DUF2024 family protein (NVIE_026300) in Nitrososphaera viennensis [A0A060HK63]

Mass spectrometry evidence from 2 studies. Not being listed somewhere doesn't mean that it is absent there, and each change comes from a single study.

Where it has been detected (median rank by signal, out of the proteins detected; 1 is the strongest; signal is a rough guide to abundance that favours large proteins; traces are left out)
cultured cells: #560 of 1100 (2 studies, 400 to 720)

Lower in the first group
0.1 mM vs 2 mM inorganic carbon, with catalase — Nitrososphaera viennensis strain EN76 cultures — 2.5-fold (n=9)
0 mM vs 0.25 mM inorganic carbon, with pyruvate — Nitrososphaera viennensis strain EN76 cultures — 2.2-fold (n=5)